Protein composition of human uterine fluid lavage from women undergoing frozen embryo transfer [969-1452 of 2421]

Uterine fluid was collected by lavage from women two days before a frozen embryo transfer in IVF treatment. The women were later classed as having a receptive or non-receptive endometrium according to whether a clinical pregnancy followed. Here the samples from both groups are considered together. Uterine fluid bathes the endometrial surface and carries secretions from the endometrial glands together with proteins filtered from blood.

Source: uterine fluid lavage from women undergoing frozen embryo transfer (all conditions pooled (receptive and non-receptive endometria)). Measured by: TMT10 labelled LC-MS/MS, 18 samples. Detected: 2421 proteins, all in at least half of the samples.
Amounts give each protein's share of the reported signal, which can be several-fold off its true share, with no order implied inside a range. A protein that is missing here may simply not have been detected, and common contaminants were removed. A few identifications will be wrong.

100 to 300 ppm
Putative protein-lysine deacylase ABHD14B (ABHD14B); Alpha-centractin (ACTR1A); Disintegrin and metalloproteinase domain-containing protein 10 (ADAM10); Anterior gradient protein 2 homolog (AGR2); Allograft inflammatory factor 1 (AIF1); Aminoacyl tRNA synthase complex-interacting multifunctional protein 2 (AIMP2); Retinal dehydrogenase 2 (ALDH1A2); AP-1 complex subunit beta-1 (AP1B1); APOC4-APOC2 readthrough (NMD candidate) (APOC4-APOC2); Apolipoprotein M (APOM); ADP-ribosylation factor 4 (ARF4); ADP-ribosylation factor-like protein 8B (ARL8B); Actin-related protein 2/3 complex subunit 4 (ARPC4-TTLL3); V-type proton ATPase subunit G 1 (ATP6V1G1); Breast carcinoma-amplified sequence 1 (BCAS1); Dehydrogenase/reductase SDR family member 6 (BDH2); Bleomycin hydrolase (BLMH); 3'(2'),5'-bisphosphate nucleotidase 1 (BPNT1).
BRO1 domain-containing protein BROX (BROX); Biotinidase (BTD); Ester hydrolase C11orf54 (C11orf54); Complement C1q subcomponent subunit C (C1QC); Complement C1r subcomponent-like protein (C1RL); Complement component C8 gamma chain (C8G); Calretinin (CALB2); Calumenin (CALU); Calcium/calmodulin-dependent protein kinase type II subunit delta (CAMK2D); Copper chaperone for superoxide dismutase (CCS); CD44 antigen (CD44); Leukocyte surface antigen CD47 (CD47); Tetraspanin (CD9); Complement factor H-related protein 2 (CFHR2); Calcium and integrin-binding protein 1 (CIB1); CAP-Gly domain-containing linker protein 1 (CLIP1); Collagen alpha-1(XVIII) chain (COL18A1); Collagen alpha-1(I) chain (COL1A1).
Collagen alpha-3(VI) chain (COL6A3); Cytochrome c oxidase subunit 5B, mitochondrial (COX5B); Cytochrome c oxidase subunit 6B1 (COX6B1); Carboxypeptidase N subunit 2 (CPN2); Copine-1 (CPNE1); Citrate synthase, mitochondrial (CS); Cystatin-M (CST6); Catenin beta-1 (CTNNB1); Cathepsin S (CTSS); Cytochrome b-245 light chain (CYBA); 2,4-dienoyl-CoA reductase [(3E)-enoyl-CoA-producing], mitochondrial (DECR1); ATP-dependent RNA helicase A (DHX9); Protein diaphanous homolog 1 (DIAPH1); DnaJ homolog subfamily C member 8 (DNAJC8); Dihydropyrimidine dehydrogenase [NADP(+)] (DPYD); Destrin (DSTN); Dynein light chain 2, cytoplasmic (DYNLL2); Delta(3,5)-Delta(2,4)-dienoyl-CoA isomerase, mitochondrial (ECH1).
Eukaryotic translation initiation factor 3 subunit B (EIF3B); Eukaryotic translation initiation factor 6 (EIF6); Ectonucleotide pyrophosphatase/phosphodiesterase family member 3 (ENPP3); Epoxide hydrolase 1 (EPHX1); Eukaryotic peptide chain release factor subunit 1 (ETF1); Fumarate hydratase, mitochondrial (FH); Formin-like protein 1 (FMNL1); Ketosamine-3-kinase (FN3KRP); RNA-binding protein FUS (FUS); Polypeptide N-acetylgalactosaminyltransferase 10 (GALNT10); Trifunctional purine biosynthetic protein adenosine-3 (GART); Golgi apparatus protein 1 (GLG1); Glycolipid transfer protein (GLTP); Guanine nucleotide-binding protein subunit alpha-11 (GNA11); Guanine nucleotide-binding protein G(I)/G(S)/G(T) subunit beta-2 (GNB2); N-acetylglucosamine-6-sulfatase (GNS); Glycerol-3-phosphate dehydrogenase 1-like protein (GPD1L); Glutathione peroxidase 1 (GPX1).
Glyoxylate reductase/hydroxypyruvate reductase (GRHPR); Tumor protein D52 (H0YC42); Putative histone H2B type 2-C (H2BC20P); Histone H3-7 (H3-7); Trifunctional enzyme subunit beta, mitochondrial (HADHB); Histidine--tRNA ligase, cytoplasmic (HARS1); Heme-binding protein 1 (HEBP1); High mobility group protein HMG-I/HMG-Y (HMGA1); High mobility group nucleosome-binding domain-containing protein 4 (HMGN4); Heterogeneous nuclear ribonucleoprotein A/B (HNRNPAB); Heat shock protein beta-8 (HSPB8); Heat shock protein 105 kDa (HSPH1); Interferon-induced 35 kDa protein (IFI35); Immunoglobulin heavy variable 1-2 (IGHV1-2); Immunoglobulin heavy variable 1/OR15-1 (non-functional) (IGHV1OR15-1); Immunoglobulin heavy variable 3-9 (IGHV3-9); Immunoglobulin heavy variable 3/OR16-12 (non-functional) (IGHV3OR16-12); Immunoglobulin heavy variable 5-10-1 (IGHV5-10-1).
Immunoglobulin kappa variable 1-5 (IGKV1-5); Immunoglobulin kappa variable 2-40 (IGKV2-40); Immunoglobulin kappa variable 3D-20 (IGKV3D-20); Interleukin-18 (IL18); Interleukin-36 alpha (IL36A); Integrin beta-1 (ITGB1); Inter-alpha-trypsin inhibitor heavy chain H3 (ITIH3); Kallikrein-8 (KLK8); Kinectin (KTN1); Leucine--tRNA ligase, cytoplasmic (LARS1); Lipopolysaccharide-binding protein (LBP); Legumain (LGMN); Latent-transforming growth factor beta-binding protein 1 (LTBP1); Tyrosine-protein kinase Lyn (LYN); Core histone macro-H2A.1 (MACROH2A1); MARCKS-related protein (MARCKSL1); Mast cell-expressed membrane protein 1 (MCEMP1); Maltase-glucoamylase (MGAM).
Alpha-1,3-mannosyl-glycoprotein 2-beta-N-acetylglucosaminyltransferase (MGAT1); Unconventional myosin-Id (MYO1D); Alpha-soluble NSF attachment protein (NAPA); Putative neutrophil cytosol factor 1B (NCF1B); Nebulette (NEBL); Neuronal pentraxin-2 (NPTX2); Ribosyldihydronicotinamide dehydrogenase [quinone] (NQO2); Nuclear migration protein nudC (NUDC); Protein-arginine deiminase type-2 (PADI2); Glycodelin (PAEP); Platelet-activating factor acetylhydrolase IB subunit beta (PAFAH1B1); Serine/threonine-protein kinase PAK 2 (PAK2); Poly(rC)-binding protein 2 (PCBP2); PDZ and LIM domain protein 1 (PDLIM1); Pyridoxal kinase (PDXK); Peflin (PEF1); Membrane-associated progesterone receptor component 1 (PGRMC1); Prohibitin-2 (PHB2).
14 kDa phosphohistidine phosphatase (PHPT1); PITH domain-containing protein 1 (PITHD1); Procollagen-lysine,2-oxoglutarate 5-dioxygenase 1 (PLOD1); Phospholipid transfer protein (PLTP); Plexin-B2 (PLXNB2); Protein phosphatase 1 regulatory subunit 12A (PPP1R12A); Brain-specific serine protease 4 (PRSS22); Myeloblastin (PRTN3); Proteasome subunit beta type-10 (PSMB10); Proteasome subunit beta type-3 (PSMB3); Proteasome subunit beta type-7 (PSMB7); Proteasome subunit beta type-9 (PSMB9); 26S proteasome non-ATPase regulatory subunit 2 (PSMD2); 26S proteasome non-ATPase regulatory subunit 3 (PSMD3); Prostaglandin E synthase 3 (PTGES3); Receptor-type tyrosine-protein phosphatase S (PTPRS); Nicotinate-nucleotide pyrophosphorylase [carboxylating] (QPRT); Rab11 family-interacting protein 1 (RAB11FIP1).
Ras-related protein Rab-14 (RAB14); Ras-related protein Rap-1b (RAP1B); Arginine--tRNA ligase, cytoplasmic (RARS1); Receptor expression-enhancing protein 5 (REEP5); Renin (REN); Ribose-5-phosphate isomerase (RPIA); Large ribosomal subunit protein eL15 (RPL15); Large ribosomal subunit protein eL27 (RPL27); Large ribosomal subunit protein uL15 (RPL27A); 60S ribosomal protein L31 (RPL31); Small ribosomal subunit protein uS11 (RPS14); Small ribosomal subunit protein uS8 (RPS15A); Small ribosomal subunit protein eS24 (RPS24); Small ribosomal subunit protein eS25 (RPS25); Small ribosomal subunit protein eS8 (RPS8); 40S ribosomal protein SA (RPSA); Ras suppressor protein 1 (RSU1); 45 kDa calcium-binding protein (SDF4).
Protein SEC13 homolog (SEC13); L-selectin (SELL); Septin-2 (SEPTIN2); Serpin H1 (SERPINH1); Secreted frizzled-related protein 4 (SFRP4); Tyrosine-protein phosphatase non-receptor type substrate 1 (SIRPA); Natural resistance-associated macrophage protein 2 (SLC11A2); ADP/ATP translocase 2 (SLC25A5); Solute carrier family 2, facilitated glucose transporter member 14 (SLC2A14); Choline transporter-like protein 4 (SLC44A4); Small nuclear ribonucleoprotein Sm D2 (SNRPD2); Sorting nexin (SNX6); SPARC (SPARC); Serine/arginine-rich splicing factor 7 (SRSF7); Serine/threonine-protein kinase 24 (STK24); Dolichyl-diphosphooligosaccharide--protein glycosyltransferase subunit STT3A (STT3A); Heterogeneous nuclear ribonucleoprotein Q (SYNCRIP); TATA-binding protein-associated factor 2N (TAF15).
Tubulin-folding cofactor B (TBCB); Transcription elongation factor A protein-like 3 (TCEAL3); Transforming growth factor-beta-induced protein ig-h3 (TGFBI); Thrombospondin-1 (THBS1); THUMP domain-containing protein 1 (THUMPD1); Thymocyte nuclear protein 1 (THYN1); Transmembrane emp24 domain-containing protein 9 (TMED9); Voltage-gated monoatomic cation channel TMEM109 (TMEM109); Transmembrane protein 40 (TMEM40); Transmembrane protease serine 2 (TMPRSS2); Tumor necrosis factor receptor superfamily member 10C (TNFRSF10C); Thiosulfate sulfurtransferase (TST); Thiosulfate:glutathione sulfurtransferase (TSTD1); Twinfilin-2 (TWF2); Thioredoxin-like protein 1 (TXNL1); Ubiquitin-like modifier-activating enzyme 6 (UBA6); SUMO-conjugating enzyme UBC9 (UBE2I); Non-selective voltage-gated ion channel VDAC1 (VDAC1).
V-set domain-containing T-cell activation inhibitor 1 (VTCN1); Xaa-Pro aminopeptidase 1 (XPNPEP1); Tyrosine--tRNA ligase, cytoplasmic (YARS1).

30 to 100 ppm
Alanine--tRNA ligase, cytoplasmic (AARS1); Actin-binding LIM protein 1 (ABLIM1); Aconitate hydratase, mitochondrial (ACO2); Low molecular weight phosphotyrosine protein phosphatase (ACP1); Acylphosphatase-2 (ACYP2); Adenylosuccinate lyase (ADSL); Protein AHNAK2 (AHNAK2); A-kinase anchor protein 7 isoform gamma (AKAP7); Aldo-keto reductase family 1 member B1 (AKR1B1); Aflatoxin B1 aldehyde reductase member 2 (AKR7A2); Aldehyde dehydrogenase family 16 member A1 (ALDH16A1); Aldehyde dehydrogenase, mitochondrial (ALDH2); Aldehyde dehydrogenase family 3 member B1 (ALDH3B1); THO complex subunit 4 (ALYREF).
AMP deaminase 3 (AMPD3); Ankyrin-1 (ANK1); Anoctamin-1 (ANO1); Acidic leucine-rich nuclear phosphoprotein 32 family member E (ANP32E); AP-1 complex subunit gamma-1 (AP1G1); AP-2 complex subunit alpha-1 (AP2A1); AP-2 complex subunit mu (AP2M1); ADP-ribosylation factor 6 (ARF6); Actin-related protein 2/3 complex subunit 1B (ARPC1B); Actin-related protein 2/3 complex subunit 5-like protein (ARPC5L); Copper transport protein ATOX1 (ATOX1); Sarcoplasmic/endoplasmic reticulum calcium ATPase 2 (ATP2A2); ATP synthase F(1) complex subunit gamma, mitochondrial (ATP5F1C); V-type proton ATPase subunit (ATP6V0D1).
V-type proton ATPase subunit E 1 (ATP6V1E1); V-type proton ATPase subunit H (ATP6V1H); Beta-1,4-galactosyltransferase 4 (B4GALT4); Beta-1,4-glucuronyltransferase 1 (B4GAT1); Apoptosis regulator BAX (BAX); Biliverdin reductase A (BLVRA); BolA-like protein 2 (BOLA2B); Basigin (BSG); Carbonic anhydrase 4 (CA4); Calpain-6 (CAPN6); Calpain small subunit 2 (CAPNS2); F-actin-capping protein subunit alpha-2 (CAPZA2); Calcium-regulated heat-stable protein 1 (CARHSP1); Caspase-1 (CASP1).
Tetraspanin (CD81); Cell adhesion molecule CEACAM8 (CEACAM8); Charged multivesicular body protein 2a (CHMP2A); Clathrin interactor 1 (CLINT1); Clathrin light chain A (CLTA); Collagen alpha-1(III) chain (COL3A1); Coatomer subunit gamma-1 (COPG1); Coronin-1C (CORO1C); Cytochrome c oxidase subunit 5A, mitochondrial (COX5A); Cysteine-rich protein 1 (CRIP1); Cysteine-rich protein 2 (CRIP2); Cysteine-rich secretory protein LCCL domain-containing 2 (CRISPLD2); Lambda-crystallin homolog (CRYL1); Exportin-2 (CSE1L).
C-terminal-binding protein 1 (CTBP1); Procathepsin L (CTSL); Cullin-3 (CUL3); Growth-regulated alpha protein (CXCL1); Decorin (DCN); Dynactin subunit 1 (DCTN1); N(G),N(G)-dimethylarginine dimethylaminohydrolase 1 (DDAH1); Probable ATP-dependent RNA helicase DDX17 (DDX17); Protein DEK (DEK); Dickkopf-related protein 1 (DKK1); DnaJ homolog subfamily A member 2 (DNAJA2); DnaJ homolog subfamily C member 5 (DNAJC5); Dual oxidase 1 (DUOX1); Dysferlin (DYSF).
Enoyl-CoA hydratase, mitochondrial (ECHS1); Elongation factor 1-beta (EEF1B2); EGF-containing fibulin-like extracellular matrix protein 1 (EFEMP1); Eukaryotic translation initiation factor 1 (EIF1); Eukaryotic translation initiation factor 1A, X-chromosomal (EIF1AX); Eukaryotic translation initiation factor 2 subunit 3 (EIF2S3); Eukaryotic translation initiation factor 3 subunit G (EIF3G); Eukaryotic translation initiation factor 4E (EIF4E); Eukaryotic translation initiation factor 4 gamma 2 (EIF4G2); Elongin-B (ELOB); Band 4.1-like protein 2 (EPB41L2); Endoplasmic reticulum aminopeptidase 1 (ERAP1); Erlin-2 (ERLIN2); DUF3456 domain-containing protein (F8W031).
Fumarylacetoacetase (FAH); Protein FAM107B (FAM107B); Constitutive coactivator of PPAR-gamma-like protein 1 (FAM120A); Protocadherin Fat 2 (FAT2); High affinity immunoglobulin epsilon receptor subunit gamma (FCER1G); Tyrosine-protein kinase Fgr (FGR); Mitochondrial fission 1 protein (FIS1); Peptidyl-prolyl cis-trans isomerase FKBP4 (FKBP4); Protein flightless-1 homolog (FLII); Flotillin-2 (FLOT2); Tissue alpha-L-fucosidase (FUCA1); 4-galactosyl-N-acetylglucosaminide 3-alpha-L-fucosyltransferase FUT5 (FUT5); UDP-glucose 4-epimerase (GALE); Galactokinase (GALK1).
N-acetylgalactosamine-6-sulfatase (GALNS); 1,4-alpha-glucan-branching enzyme (GBE1); Guanine deaminase (GDA); Golgi-associated plant pathogenesis-related protein 1 (GLIPR2); Glia maturation factor beta (GMFB); GMP reductase (GMPR2); G-protein-coupled receptor family C group 5 member C (GPRC5C); Glutathione peroxidase (GPX4); Eukaryotic peptide chain release factor GTP-binding subunit ERF3A (GSPT1); Glutathione S-transferase kappa 1 (GSTK1); Glutathione S-transferase Mu 1 (GSTM1); Glutathione S-transferase theta-1 (GSTT1); Glycogen [starch] synthase, muscle (GYS1); Cytoplasmic polyadenylation element-binding protein 1 (H3BNC9).
Factor VII-activating protease (HABP2); Hydroxyacyl-coenzyme A dehydrogenase, mitochondrial (HADH); High density lipoprotein binding protein (Vigilin), isoform CRA_a (HDLBP); Homogentisate 1,2-dioxygenase (HGD); High mobility group protein B3 (HMGB3); Heterogeneous nuclear ribonucleoprotein D-like (HNRNPDL); Heterogeneous nuclear ribonucleoprotein U-like protein 1 (HNRNPUL1); Homeodomain-only protein (HOPX); Heterochromatin protein 1-binding protein 3 (HP1BP3); Putative heat shock protein HSP 90-alpha A4 (HSP90AA4P); Immunoglobulin heavy variable 2-70D (IGHV2-70D); Probable non-functional immunoglobulin heavy variable 3-38 (IGHV3-38); Immunoglobulin heavy variable 3-73 (IGHV3-73); Immunoglobulin heavy variable 4-34 (IGHV4-34).
Immunoglobulin heavy variable 4-39 (IGHV4-39); Probable non-functional immunoglobulin kappa variable 3-7 (IGKV3-7); Immunoglobulin lambda constant 7 (IGLC7); Immunoglobulin lambda-like polypeptide 1 (IGLL1); Immunoglobulin lambda variable 2-11 (IGLV2-11); Immunoglobulin lambda variable 7-43 (IGLV7-43); Pro-interleukin-16 (IL16); Interleukin-36 receptor antagonist protein (IL36RN); Interleukin enhancer-binding factor 2 (ILF2); Inosine-5'-monophosphate dehydrogenase 2 (IMPDH2); Isochorismatase domain-containing protein 1 (ISOC1); Lysosome-associated membrane glycoprotein 2 (LAMP2); Glutathione S-transferase LANCL1 (LANCL1); Protein ERGIC-53 (LMAN1).
U6 snRNA-associated Sm-like protein LSm7 (LSM7); Lipolysis-stimulated lipoprotein receptor (LSR); Lymphocyte antigen 6 complex locus protein G6c (LY6G6C); Acyl-protein thioesterase 2 (LYPLA2); Dual specificity mitogen-activated protein kinase kinase 1 (MAP2K1); Mitogen-activated protein kinase 1 (MAPK1); Mitogen-activated protein kinase 3 (MAPK3); MAP kinase-activated protein kinase 2 (MAPKAPK2); Matrilysin (MMP7); Cytochrome c oxidase subunit 2 (MT-CO2); Protein LYRIC (MTDH); Myeloid-derived growth factor (MYDGF); Nascent polypeptide-associated complex subunit alpha, muscle-specific form (NACA); N-acetyl-D-glucosamine kinase (NAGK).
Nucleosome assembly protein 1-like 4 (NAP1L4); Na(+)/H(+) exchange regulatory cofactor NHE-RF2 (NHERF2); Protein Niban 1 (NIBAN1); Non-POU domain-containing octamer-binding protein (NONO); Mimecan (OGN); Ubiquitin thioesterase (OTUB1); Serine/threonine-protein kinase OSR1 (OXSR1); Platelet-activating factor acetylhydrolase IB subunit alpha1 (PAFAH1B3); Bifunctional 3'-phosphoadenosine 5'-phosphosulfate synthase 2 (PAPSS2); Prenylcysteine oxidase 1 (PCYOX1); Programmed cell death protein 6 (PDCD6); Peptidyl-prolyl cis-trans isomerase NIMA-interacting 4 (PIN4); Phosphatidylinositol transfer protein alpha isoform (PITPNA); Cytosolic phospholipase A2 delta (PLA2G4D).
Tissue-type plasminogen activator (PLAT); Pleckstrin (PLEK); Plastin-1 (PLS1); Phosphomannomutase 2 (PMM2); Inorganic pyrophosphatase 2, mitochondrial (PPA2); Platelet basic protein (PPBP); Peptidyl-prolyl cis-trans isomerase-like 1 (PPIL1); Protein phosphatase 1A (PPM1A); Protein phosphatase 3 catalytic subunit alpha (PPP3CA); Serine/threonine-protein phosphatase 5 (PPP5C); Peroxiredoxin-4 (PRDX4); 5'-AMP-activated protein kinase catalytic subunit alpha-1 (PRKAA1); Prostasin (PRSS8); Prostate stem cell antigen (PSCA).
Proteasome subunit alpha type-2 (PSMA2); 26S proteasome regulatory subunit 10B (PSMC6); 26S proteasome non-ATPase regulatory subunit 12 (PSMD12); 26S proteasome non-ATPase regulatory subunit 5 (PSMD5); 26S proteasome non-ATPase regulatory subunit 6 (PSMD6); Phosphoserine phosphatase (PSPH); Parathymosin (PTMS); Serine/threonine-protein phosphatase 2A activator (PTPA); Pentraxin-related protein PTX3 (PTX3); Glutamine--tRNA ligase (QARS1); Glutaminyl-peptide cyclotransferase (QPCT); Ras-related protein Rab-18 (RAB18); Ras-related protein Rab-21 (RAB21); Ras-related protein Rab-5A (RAB5A).
Ras-related protein Rab-5B (RAB5B); Ras-related protein Rab-6A (RAB6A); Ras-related C3 botulinum toxin substrate 2 (RAC2); Ran-specific GTPase-activating protein (RANBP1); Ras-related protein Rap-1A (RAP1A); Retinoic acid receptor responder protein 2 (RARRES2); Histone-binding protein RBBP7 (RBBP7); Reticulocalbin-1 (RCN1); Ribonuclease pancreatic (RNASE1); Ribonuclease 4 (RNASE4); Rho-associated protein kinase 1 (ROCK1); Protein XRP2 (RP2); 60S ribosomal protein L18 (RPL18); Large ribosomal subunit protein eL22 (RPL22).
Large ribosomal subunit protein eL30 (RPL30); Large ribosomal subunit protein eL33 (RPL35A); Ribosomal protein eL42-like (RPL36AL); Large ribosomal subunit protein P2 (RPLP2); RPS10-NUDT3 readthrough (RPS10-NUDT3); Small ribosomal subunit protein eS12 (RPS12); Small ribosomal subunit protein eS28 (RPS28); Ras-related protein R-Ras2 (RRAS2); RNA-splicing ligase RtcB homolog (RTCB); RuvB-like 2 (RUVBL2); Scaffold attachment factor B1 (SAFB); Deoxynucleoside triphosphate triphosphohydrolase SAMHD1 (SAMHD1); Small COPII coat GTPase SAR1A (SAR1A); Sterol carrier protein 2 (SCP2).
Signal peptidase complex catalytic subunit SEC11A (SEC11A); Sialic acid-binding Ig-like lectin 14 (SIGLEC14); Src kinase-associated phosphoprotein 2 (SKAP2); Solute carrier family 25 member 3 (SLC25A3); Secreted Ly-6/uPAR-related protein 1 (SLURP1); Small acidic protein (SMAP); Spermine synthase (SMS); Synaptosomal-associated protein 23 (SNAP23); Alpha-synuclein (SNCA); Small nuclear ribonucleoprotein-associated proteins B and B' (SNRPB); Sorting nexin-2 (SNX2); Sorting nexin-3 (SNX3); Sorting nexin-9 (SNX9); Sortilin-related receptor (SORL1).
SPARC-like protein 1 (SPARCL1); Spondin-1 (SPON1); Spectrin beta chain, erythrocytic (SPTB); Signal recognition particle 14 kDa protein (SRP14); Signal recognition particle subunit SRP72 (SRP72); Signal recognition particle 9 kDa protein (SRP9); Serine/arginine-rich splicing factor 2 (SRSF2); Serine/threonine-protein kinase 4 (STK4); Syntaxin-12 (STX12); Syntaxin-3 (STX3); Small ubiquitin-related modifier 3 (SUMO3); Tyrosine-protein kinase SYK (SYK); Transgelin (TAGLN); Testin (TES).
TIR domain-containing adapter molecule 2 (TICAM2); Tight junction protein ZO-2 (TJP2); Triokinase/FMN cyclase (TKFC); Transmembrane emp24 domain-containing protein 10 (TMED10); Cell cycle control protein 50A (TMEM30A); Tropomodulin-3 (TMOD3); Lamina-associated polypeptide 2, isoform alpha (TMPO); Thymosin beta-10 (TMSB10); Tumor necrosis factor alpha-induced protein 8 (TNFAIP8); Transportin-1 (TNPO1); Tumor protein D53 (TPD52L1); Tripeptidyl-peptidase 2 (TPP2); Transformer-2 protein homolog beta (TRA2B); Transcription intermediary factor 1-beta (TRIM28).
Tetraspanin-6 (TSPAN6); Tetratricopeptide repeat protein 9A (TTC9); Tubulin--tyrosine ligase-like protein 12 (TTLL12); Elongation factor Tu, mitochondrial (TUFM); Twinfilin-1 (TWF1); Thioredoxin reductase 1, cytoplasmic (TXNRD1); Uridine phosphorylase 1 (UPP1); Ubiquitin carboxyl-terminal hydrolase 14 (USP14); Ubiquitin carboxyl-terminal hydrolase 7 (USP7); Vasorin (VASN); Non-selective voltage-gated ion channel VDAC2 (VDAC2); Pantetheinase (VNN1); Pantetheine hydrolase VNN2 (VNN2); V-set and immunoglobulin domain-containing protein 10-like (VSIG10L).
WW domain-binding protein 2 (WBP2); Ubiquitin thioesterase OTU1 (YOD1); Zyxin (ZYX).